**Rattus norvegicus C1ql3 Adiponectin j**

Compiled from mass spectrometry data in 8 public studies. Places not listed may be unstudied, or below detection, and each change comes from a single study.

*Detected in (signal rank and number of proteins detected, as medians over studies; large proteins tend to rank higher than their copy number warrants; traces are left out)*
- hippocampus [#3400 of 8000 (3 studies, 3200 to 5100)]
- brain [#3000 of 5700 (2 studies, 2300 to 3800)]
- frontal cortex [#3300 of 6700 (1 study)]
- medial prefrontal cortex [#2900 of 4500 (1 study)]

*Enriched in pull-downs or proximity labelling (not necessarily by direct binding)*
- pull-downs from primary rat cortical neuron cultures | Lys63-ubiquitin pull-down vs control pull-down | quantified only in K63 ubiquitin (n=3)